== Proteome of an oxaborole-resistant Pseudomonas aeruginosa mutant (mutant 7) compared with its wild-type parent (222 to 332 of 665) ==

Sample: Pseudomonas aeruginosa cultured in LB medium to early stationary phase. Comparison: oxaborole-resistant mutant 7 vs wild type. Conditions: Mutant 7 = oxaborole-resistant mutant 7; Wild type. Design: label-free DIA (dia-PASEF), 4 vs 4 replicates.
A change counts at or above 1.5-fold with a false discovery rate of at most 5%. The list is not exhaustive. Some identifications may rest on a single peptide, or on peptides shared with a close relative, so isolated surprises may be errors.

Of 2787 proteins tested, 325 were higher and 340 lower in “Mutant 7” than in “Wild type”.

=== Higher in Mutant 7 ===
{"Symbol": "PA2267", "Protein id": "Q9I1K6", "Description": "Probable transcriptional regulator", "Fold": "2.3×", "Replicates agreeing": "4/4"}
{"Symbol": "PA2321", "Protein id": "G3XD53", "Description": "Gluconokinase", "Fold": "2.3×", "Replicates agreeing": "4/4"}
{"Symbol": "wspD", "Protein id": "Q9HXT6", "Description": "CheW-like domain-containing protein", "Fold": "2.3×", "Replicates agreeing": "4/4"}
{"Symbol": "trpG", "Protein id": "P20576", "Description": "Anthranilate synthase component 2", "Fold": "2.3×", "Replicates agreeing": "4/4"}
{"Symbol": "PA2764", "Protein id": "Q9I079", "Description": "AB hydrolase-1 domain-containing protein", "Fold": "2.3×", "Replicates agreeing": "4/4"}
{"Symbol": "PA3758", "Protein id": "Q9HXN7", "Description": "Probable N-acetylglucosamine-6-phosphate deacetylase", "Fold": "2.3×", "Replicates agreeing": "4/4"}
{"Symbol": "lptC", "Protein id": "Q9HVV8", "Description": "Lipopolysaccharide export system protein LptC", "Fold": "2.3×", "Replicates agreeing": "4/4"}
{"Symbol": "rpsH", "Protein id": "Q9HWE9", "Description": "Small ribosomal subunit protein uS8", "Fold": "2.3×", "Replicates agreeing": "4/4"}
{"Symbol": "PA1041", "Protein id": "Q9I4T3", "Description": "Probable outer membrane protein", "Fold": "2.2×", "Replicates agreeing": "4/4"}
{"Symbol": "PA1160", "Protein id": "Q9I4H7", "Description": "Uncharacterized protein", "Fold": "2.2×", "Replicates agreeing": "4/4"}
{"Symbol": "pcaB", "Protein id": "Q9I6Q8", "Description": "3-carboxy-cis,cis-muconate cycloisomerase", "Fold": "2.2×", "Replicates agreeing": "4/4"}
{"Symbol": "secF", "Protein id": "Q9HXI2", "Description": "Protein translocase subunit SecF", "Fold": "2.2×", "Replicates agreeing": "4/4"}
{"Symbol": "PA1809", "Protein id": "Q9I2T5", "Description": "Probable permease of ABC transporter", "Fold": "2.2×", "Replicates agreeing": "4/4"}
{"Symbol": "aroK", "Protein id": "P34003", "Description": "Shikimate kinase", "Fold": "2.2×", "Replicates agreeing": "4/4"}
{"Symbol": "rpsU", "Protein id": "Q9I5V8", "Description": "Small ribosomal subunit protein bS21", "Fold": "2.2×", "Replicates agreeing": "4/4"}
{"Symbol": "amiE", "Protein id": "P11436", "Description": "Aliphatic amidase", "Fold": "2.2×", "Replicates agreeing": "4/4"}
{"Symbol": "PA5270", "Protein id": "Q9HTT0", "Description": "Solute-binding protein family 3/N-terminal domain-containing protein", "Fold": "2.1×", "Replicates agreeing": "4/4"}
{"Symbol": "PA2032", "Protein id": "Q9I283", "Description": "Probable transcriptional regulator", "Fold": "2.1×", "Replicates agreeing": "4/4"}
{"Symbol": "fadB", "Protein id": "Q9HZJ2", "Description": "Fatty acid oxidation complex subunit alpha", "Fold": "2.1×", "Replicates agreeing": "4/4"}
{"Symbol": "PA3793", "Protein id": "Q9HXK4", "Description": "Lipoprotein", "Fold": "2.1×", "Replicates agreeing": "4/4"}
{"Symbol": "PA1944", "Protein id": "Q9I2G0", "Description": "ATP-grasp domain-containing protein", "Fold": "2.1×", "Replicates agreeing": "4/4"}
{"Symbol": "folA", "Protein id": "Q9I6E3", "Description": "Dihydrofolate reductase", "Fold": "2.1×", "Replicates agreeing": "4/4"}
{"Symbol": "gshB", "Protein id": "Q9I697", "Description": "Glutathione synthetase", "Fold": "2.1×", "Replicates agreeing": "4/4"}
{"Symbol": "murI", "Protein id": "Q9HVD0", "Description": "Glutamate racemase", "Fold": "2.1×", "Replicates agreeing": "4/4"}
{"Symbol": "PA1064", "Protein id": "Q9I4R0", "Description": "Lipoprotein", "Fold": "2.1×", "Replicates agreeing": "4/4"}
{"Symbol": "cca", "Protein id": "Q9I5V3", "Description": "Multifunctional CCA protein", "Fold": "2.1×", "Replicates agreeing": "4/4"}
{"Symbol": "pth", "Protein id": "Q9HVC3", "Description": "Peptidyl-tRNA hydrolase", "Fold": "2.1×", "Replicates agreeing": "4/4"}
{"Symbol": "dapF", "Protein id": "Q51564", "Description": "Diaminopimelate epimerase", "Fold": "2.1×", "Replicates agreeing": "4/4"}
{"Symbol": "PA3402", "Protein id": "Q9HYK2", "Description": "Multidrug resistance protein MdtA-like barrel-sandwich hybrid domain-containing protein", "Fold": "2.1×", "Replicates agreeing": "4/4"}
{"Symbol": "rpsN", "Protein id": "Q9HWE8", "Description": "Small ribosomal subunit protein uS14", "Fold": "2.1×", "Replicates agreeing": "4/4"}
{"Symbol": "spuA", "Protein id": "Q9I6J4", "Description": "Probable glutamine amidotransferase", "Fold": "2.1×", "Replicates agreeing": "4/4"}
{"Symbol": "PA0741", "Protein id": "Q9I5I8", "Description": "NAD(P)-binding domain-containing protein", "Fold": "2.1×", "Replicates agreeing": "4/4"}
{"Symbol": "PA3075", "Protein id": "Q9HZD3", "Description": "Protein BatD", "Fold": "2.1×", "Replicates agreeing": "4/4"}
{"Symbol": "PA4948", "Protein id": "Q9HUL6", "Description": "tRNA threonylcarbamoyladenosine biosynthesis protein TsaE", "Fold": "2.1×", "Replicates agreeing": "4/4"}
{"Symbol": "rpsS", "Protein id": "Q9HWD9", "Description": "Small ribosomal subunit protein uS19", "Fold": "2.1×", "Replicates agreeing": "4/4"}
{"Symbol": "ccoP2", "Protein id": "Q9I3G2", "Description": "Cbb3-type cytochrome c oxidase subunit", "Fold": "2×", "Replicates agreeing": "4/4"}
{"Symbol": "PA2572", "Protein id": "Q9I0R4", "Description": "Probable two-component response regulator", "Fold": "2×", "Replicates agreeing": "4/4"}
{"Symbol": "PA3865", "Protein id": "Q9HXE1", "Description": "Probable amino acid binding protein", "Fold": "2×", "Replicates agreeing": "4/4"}
{"Symbol": "PA2973", "Protein id": "Q9HZN1", "Description": "Probable peptidase", "Fold": "2×", "Replicates agreeing": "4/4"}
{"Symbol": "trmD", "Protein id": "Q9HXQ1", "Description": "tRNA (guanine-N(1)-)-methyltransferase", "Fold": "2×", "Replicates agreeing": "4/4"}
{"Symbol": "PA5005", "Protein id": "Q9HUG0", "Description": "Probable carbamoyl transferase", "Fold": "2×", "Replicates agreeing": "4/4"}
{"Symbol": "PA0335", "Protein id": "Q9I6F6", "Description": "Histidinol-phosphatase", "Fold": "2×", "Replicates agreeing": "4/4"}
{"Symbol": "pagL", "Protein id": "Q9HVD1", "Description": "Lipid A deacylase PagL", "Fold": "2×", "Replicates agreeing": "4/4"}
{"Symbol": "PA2005", "Protein id": "Q9I2A4", "Description": "Probable transcriptional regulator", "Fold": "2×", "Replicates agreeing": "4/4"}
{"Symbol": "PA3435", "Protein id": "Q9HYH1", "Description": "Uncharacterized protein PA3435", "Fold": "2×", "Replicates agreeing": "4/4"}
{"Symbol": "PA3789", "Protein id": "G3XCX0", "Description": "PepSY domain-containing protein", "Fold": "2×", "Replicates agreeing": "4/4"}
{"Symbol": "glyA1", "Protein id": "Q9HTE9", "Description": "Serine hydroxymethyltransferase 1", "Fold": "2×", "Replicates agreeing": "4/4"}
{"Symbol": "PA2123", "Protein id": "Q9I1Z2", "Description": "Probable transcriptional regulator", "Fold": "2×", "Replicates agreeing": "4/4"}
{"Symbol": "PA2477", "Protein id": "Q9I105", "Description": "Probable thiol:disulfide interchange protein", "Fold": "2×", "Replicates agreeing": "4/4"}
{"Symbol": "amiC", "Protein id": "P27017", "Description": "Aliphatic amidase expression-regulating protein", "Fold": "2×", "Replicates agreeing": "4/4"}
{"Symbol": "PA5414", "Protein id": "Q9HTF0", "Description": "Secreted protein", "Fold": "2×", "Replicates agreeing": "4/4"}
{"Symbol": "PA0123", "Protein id": "Q9I709", "Description": "Probable transcriptional regulator", "Fold": "2×", "Replicates agreeing": "4/4"}
{"Symbol": "ubiA", "Protein id": "Q9HTK0", "Description": "4-hydroxybenzoate octaprenyltransferase", "Fold": "2×", "Replicates agreeing": "4/4"}
{"Symbol": "PA2601", "Protein id": "Q9I0N6", "Description": "Probable transcriptional regulator", "Fold": "2×", "Replicates agreeing": "4/4"}
{"Symbol": "PA3233", "Protein id": "Q9HZ07", "Description": "Cyclic nucleotide-binding/CBS domain-containing protein", "Fold": "1.9×", "Replicates agreeing": "4/4"}

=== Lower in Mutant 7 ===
{"Gene name": "mexD", "Protein id": "Q9HVI9", "Protein name": "Efflux pump membrane transporter", "Fold": "2.5×", "Replicates agreeing": "4/4"}
{"Gene name": "tpx", "Protein id": "P57668", "Protein name": "Thiol peroxidase", "Fold": "2.5×", "Replicates agreeing": "4/4"}
{"Gene name": "PA3446", "Protein id": "Q9HYG0", "Protein name": "NADPH-dependent FMN reductase-like domain-containing protein", "Fold": "2.5×", "Replicates agreeing": "4/4"}
{"Gene name": "PA5318", "Protein id": "Q9HTN6", "Protein name": "DUF2867 domain-containing protein", "Fold": "2.5×", "Replicates agreeing": "4/4"}
{"Gene name": "PA5378", "Protein id": "Q9HTI6", "Protein name": "ABC-type glycine betaine transport system substrate-binding domain-containing protein", "Fold": "2.5×", "Replicates agreeing": "4/4"}
{"Gene name": "PA2983", "Protein id": "Q9HZM1", "Protein name": "Probable tolQ-type transport protein", "Fold": "2.5×", "Replicates agreeing": "4/4"}
{"Gene name": "PA2135", "Protein id": "Q9I1Y0", "Protein name": "Probable transporter", "Fold": "2.4×", "Replicates agreeing": "3/3"}
{"Gene name": "clpP2", "Protein id": "Q9HYR9", "Protein name": "ATP-dependent Clp protease proteolytic subunit 2", "Fold": "2.4×", "Replicates agreeing": "4/4"}
{"Gene name": "wapR", "Protein id": "Q9HUG5", "Protein name": "Alpha-1,3-rhamnosyltransferase WapR", "Fold": "2.4×", "Replicates agreeing": "4/4"}
{"Gene name": "PA2171", "Protein id": "Q9I1U4", "Protein name": "Hemerythrin-like domain-containing protein", "Fold": "2.4×", "Replicates agreeing": "4/4"}
{"Gene name": "PA1116", "Protein id": "Q9I4L9", "Protein name": "S1 motif domain-containing protein", "Fold": "2.4×", "Replicates agreeing": "4/4"}
{"Gene name": "PA3038", "Protein id": "Q9HZH0", "Protein name": "Probable porin", "Fold": "2.4×", "Replicates agreeing": "4/4"}
{"Gene name": "ampDh3", "Protein id": "Q9I5D1", "Protein name": "N-acetylmuramoyl-L-alanine amidase", "Fold": "2.4×", "Replicates agreeing": "4/4"}
{"Gene name": "PA1673", "Protein id": "Q9I352", "Protein name": "Bacteriohemerythrin", "Fold": "2.3×", "Replicates agreeing": "4/4"}
{"Gene name": "PA4698", "Protein id": "Q9HV98", "Protein name": "YqcC-like domain-containing protein", "Fold": "2.3×", "Replicates agreeing": "2/2"}
{"Gene name": "PA2698", "Protein id": "Q9I0E4", "Protein name": "Probable hydrolase", "Fold": "2.3×", "Replicates agreeing": "4/4"}
{"Gene name": "wspC", "Protein id": "Q9HXT5", "Protein name": "Probable biofilm formation methyltransferase WspC", "Fold": "2.3×", "Replicates agreeing": "4/4"}
{"Gene name": "ybeY", "Protein id": "Q9HX37", "Protein name": "Endoribonuclease YbeY", "Fold": "2.3×", "Replicates agreeing": "3/3"}
{"Gene name": "rpoS", "Protein id": "P45684", "Protein name": "RNA polymerase sigma factor RpoS", "Fold": "2.3×", "Replicates agreeing": "4/4"}
{"Gene name": "PA2544", "Protein id": "Q9I0U0", "Protein name": "N-acetyltransferase domain-containing protein", "Fold": "2.3×", "Replicates agreeing": "4/4"}
{"Gene name": "PA4703", "Protein id": "Q9HV94", "Protein name": "TfoX C-terminal domain-containing protein", "Fold": "2.3×", "Replicates agreeing": "4/4"}
{"Gene name": "PA2534", "Protein id": "Q9I0V0", "Protein name": "Probable transcriptional regulator", "Fold": "2.3×", "Replicates agreeing": "4/4"}
{"Gene name": "PA0604", "Protein id": "Q9I5T4", "Protein name": "Probable binding protein component of ABC transporter", "Fold": "2.3×", "Replicates agreeing": "4/4"}
{"Gene name": "PA2559", "Protein id": "Q9I0S5", "Protein name": "DUF4946 domain-containing protein", "Fold": "2.3×", "Replicates agreeing": "4/4"}
{"Gene name": "PA1075", "Protein id": "Q9I4Q4", "Protein name": "DUF2288 domain-containing protein", "Fold": "2.3×", "Replicates agreeing": "4/4"}
{"Gene name": "PA3332", "Protein id": "Q9HYR3", "Protein name": "Uncharacterized PhzA/B-like protein PA3332", "Fold": "2.3×", "Replicates agreeing": "4/4"}
{"Gene name": "PA4061", "Protein id": "Q9HWW7", "Protein name": "Probable thioredoxin", "Fold": "2.3×", "Replicates agreeing": "4/4"}
{"Gene name": "gbt", "Protein id": "Q9HZC6", "Protein name": "Glycine betaine transmethylase", "Fold": "2.3×", "Replicates agreeing": "2/2"}
{"Gene name": "oprG", "Protein id": "Q9HWW1", "Protein name": "Outer membrane protein OprG", "Fold": "2.2×", "Replicates agreeing": "4/4"}
{"Gene name": "oprC", "Protein id": "G3XD89", "Protein name": "Copper transport outer membrane porin OprC", "Fold": "2.2×", "Replicates agreeing": "4/4"}
{"Gene name": "PA1888", "Protein id": "Q9I2K9", "Protein name": "Alpha/beta hydrolase", "Fold": "2.2×", "Replicates agreeing": "4/4"}
{"Gene name": "PA1063", "Protein id": "Q9I4R1", "Protein name": "Uncharacterized protein", "Fold": "2.2×", "Replicates agreeing": "2/2"}
{"Gene name": "msrP", "Protein id": "Q9HVA4", "Protein name": "Protein-methionine-sulfoxide reductase catalytic subunit MsrP", "Fold": "2.2×", "Replicates agreeing": "3/3"}
{"Gene name": "mgtE", "Protein id": "Q9I544", "Protein name": "Magnesium transporter MgtE", "Fold": "2.2×", "Replicates agreeing": "4/4"}
{"Gene name": "PA2713", "Protein id": "Q9I0C9", "Protein name": "HTH hxlR-type domain-containing protein", "Fold": "2.2×", "Replicates agreeing": "4/4"}
{"Gene name": "zapA", "Protein id": "Q9HTW3", "Protein name": "Cell division protein ZapA", "Fold": "2.2×", "Replicates agreeing": "4/4"}
{"Gene name": "fumC2", "Protein id": "Q51404", "Protein name": "Fumarate hydratase class II 2", "Fold": "2.2×", "Replicates agreeing": "4/4"}
{"Gene name": "PA5545", "Protein id": "Q9HT29", "Protein name": "C4-dicarboxylate ABC transporter", "Fold": "2.2×", "Replicates agreeing": "4/4"}
{"Gene name": "PA0547", "Protein id": "Q9I5Y9", "Protein name": "Probable transcriptional regulator", "Fold": "2.1×", "Replicates agreeing": "3/3"}
{"Gene name": "PA4913", "Protein id": "Q9HUQ0", "Protein name": "Amino acid binding protein", "Fold": "2.1×", "Replicates agreeing": "4/4"}
{"Gene name": "PA4049", "Protein id": "Q9HWX9", "Protein name": "Solute-binding protein family 3/N-terminal domain-containing protein", "Fold": "2.1×", "Replicates agreeing": "4/4"}
{"Gene name": "PA1358", "Protein id": "Q9I3Y6", "Protein name": "PhnB-like domain-containing protein", "Fold": "2.1×", "Replicates agreeing": "4/4"}
{"Gene name": "eco", "Protein id": "Q9I088", "Protein name": "Ecotin", "Fold": "2.1×", "Replicates agreeing": "4/4"}
{"Gene name": "dht", "Protein id": "Q9I676", "Protein name": "D-hydantoinase/dihydropyrimidinase", "Fold": "2.1×", "Replicates agreeing": "4/4"}
{"Gene name": "PA1662", "Protein id": "Q9I363", "Protein name": "Probable ClpA/B-type protease", "Fold": "2.1×", "Replicates agreeing": "4/4"}
{"Gene name": "lasA", "Protein id": "P14789", "Protein name": "Protease LasA", "Fold": "2.1×", "Replicates agreeing": "4/4"}
{"Gene name": "phzG1", "Protein id": "G3XCV4", "Protein name": "Probable pyridoxamine 5'-phosphate oxidase", "Fold": "2.1×", "Replicates agreeing": "4/4"}
{"Gene name": "mscL", "Protein id": "Q9HVH7", "Protein name": "Large-conductance mechanosensitive channel", "Fold": "2.1×", "Replicates agreeing": "4/4"}
{"Gene name": "cmoM", "Protein id": "Q9HV18", "Protein name": "tRNA 5-carboxymethoxyuridine methyltransferase", "Fold": "2.1×", "Replicates agreeing": "4/4"}
{"Gene name": "estA", "Protein id": "O33407", "Protein name": "Esterase EstA", "Fold": "2.1×", "Replicates agreeing": "4/4"}
{"Gene name": "cysD", "Protein id": "O50273", "Protein name": "Sulfate adenylyltransferase subunit 2", "Fold": "2.1×", "Replicates agreeing": "4/4"}
{"Gene name": "PA3211", "Protein id": "Q9HZ29", "Protein name": "Intermembrane phospholipid transport system permease protein MlaE", "Fold": "2.1×", "Replicates agreeing": "4/4"}
{"Gene name": "liuA", "Protein id": "Q9I296", "Protein name": "Isovaleryl-CoA dehydrogenase, mitochondrial", "Fold": "2×", "Replicates agreeing": "4/4"}
{"Gene name": "rbsA", "Protein id": "Q9I2F7", "Protein name": "Ribose transport protein RbsA", "Fold": "2×", "Replicates agreeing": "4/4"}
{"Gene name": "panB2", "Protein id": "Q9HV70", "Protein name": "3-methyl-2-oxobutanoate hydroxymethyltransferase 2", "Fold": "2×", "Replicates agreeing": "4/4"}
{"Gene name": "PA5333", "Protein id": "Q9HTM4", "Protein name": "DUF4870 domain-containing protein", "Fold": "2×", "Replicates agreeing": "4/4"}